Caenorhabditis elegans CELE_F56B3.11 (Mitochondrial import inner membrane translocase subunit Tim21) [Q9TXR7]

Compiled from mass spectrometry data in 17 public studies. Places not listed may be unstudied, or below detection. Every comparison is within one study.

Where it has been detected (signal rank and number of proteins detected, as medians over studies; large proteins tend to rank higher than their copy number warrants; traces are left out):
whole body: #1400 of 5100 (4 studies, 1000 to 1600)
gonad: #1200 of 2500 (1 study)
whole animal: #1800 of 5500 (2 studies, 1600 to 2000)
whole organism: #1900 of 4500 (5 studies, 1100 to 2800)
larva: #1700 of 3300 (1 study)
intestine: #1400 of 2100 (1 study)
young adult: #2300 of 5200 (2 studies, 1600 to 3000)

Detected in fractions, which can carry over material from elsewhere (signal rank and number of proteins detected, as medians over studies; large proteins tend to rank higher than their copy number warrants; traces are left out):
whole animal, polysomes: #640 of 2900 (1 study)

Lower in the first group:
UV-B (60 mJ/cm2, 6 h) vs mock treatment — whole L1 larvae of Caenorhabditis elegans (wild type N2) — 1.7× (n=5)
UV-B (60 mJ/cm2, 6 h) vs mock treatment — whole L1 larvae of Caenorhabditis elegans lin-52(n771) mutants — 1.6× (n=5)
day 6 vs day 0, wild type — insoluble protein aggregates from Caenorhabditis elegans — quantified only in wt D0 (n=3)
day 5 vs day 1 of adulthood, wild type — whole adult C. elegans worms — 1.7× (n=4)